At3g21810 (Zinc finger CCCH domain-containing protein 40), Arabidopsis thaliana

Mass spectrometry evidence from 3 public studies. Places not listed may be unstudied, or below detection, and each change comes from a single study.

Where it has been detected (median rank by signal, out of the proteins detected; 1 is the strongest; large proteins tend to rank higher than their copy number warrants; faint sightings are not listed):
- whole plant; #6000 of 10000 (1 study)

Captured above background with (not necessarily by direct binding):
- anti-GFP pull-downs from nuclear extracts of induced inflorescences of Arabidopsis thaliana pSPL:SPL-GFP pAP1:AP1-GR ap1 cal plants at 9 days after induction vs nuclear extracts of induced inflorescences of Arabidopsis thaliana pSPL:SPL-GFP pAP1:AP1-GR ap1 cal plants at 9 days after induction | SPL-GFP anti-GFP pull-down vs input | 28-fold (n=4)
- streptavidin pull-downs from 10-day-old Arabidopsis thaliana seedlings | ACINUS-TurboID vs TurboID-YFP control | quantified only in ACINUS-TurboID (n=3)
- streptavidin pull-downs from 10-day-old Arabidopsis thaliana seedlings | ACINUSΔRSB-TurboID vs TurboID-YFP control | quantified only in ACINUS ΔRSB-TurboID (n=3)
- streptavidin pull-downs from 10-day-old Arabidopsis thaliana seedlings | PININ-TurboID vs TurboID-YFP control | quantified only in PININ-TurboID (n=3)